**CHLRE_17g716050v5 AAA+ ATPase domain-containing protein, Chlamydomonas reinhardtii**

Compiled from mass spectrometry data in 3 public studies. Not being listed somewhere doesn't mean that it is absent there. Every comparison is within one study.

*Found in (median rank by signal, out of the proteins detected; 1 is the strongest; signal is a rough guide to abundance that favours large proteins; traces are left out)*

• cultured cells	no. 2100 of 11000 (1 study)

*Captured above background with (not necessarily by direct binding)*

• anti-HA pull-downs from Chlamydomonas reinhardtii cells | HA-tagged uL5 pull-down (chloramphenicol) vs untagged control pull-down | quantified only in uL5 chloramphenicol (n=3)

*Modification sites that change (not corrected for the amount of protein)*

• T773 phosphorylation (CHLRE_17g716050v5): Chlamydomonas reinhardtii cells grown photoautotrophically in TP medium (strains CC-124, CC-125 and CC-4375 IFT46::YFP) | high light for 24 h vs normal light | 2.5× higher (n=12)